rpl13, Large ribosomal subunit protein eL13, Schizosaccharomyces pombe

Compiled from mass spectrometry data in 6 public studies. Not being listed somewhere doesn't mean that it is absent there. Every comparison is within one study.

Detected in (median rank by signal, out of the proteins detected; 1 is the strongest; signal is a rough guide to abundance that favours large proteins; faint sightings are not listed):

• cultured cells — #130 of 1800 (4 studies, 83 to 470)

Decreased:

• Schizosaccharomyces pombe whole-cell lysates | phosphate-free medium for 4 h vs before starvation | 1.4-fold
• Schizosaccharomyces pombe whole-cell lysates | phosphate-free medium for 8 h vs before starvation | 2.5-fold
• Schizosaccharomyces pombe whole-cell lysates | phosphate-free medium for 12 h vs before starvation | 3.4-fold
• Schizosaccharomyces pombe whole-cell lysates | phosphate-free medium for 24 h vs before starvation | 4.8-fold
• culture medium of Schizosaccharomyces pombe cells grown in defined synthetic medium for 12 h | phosphate starvation for 12 h vs phosphate-replete medium | 2.3-fold (n=3)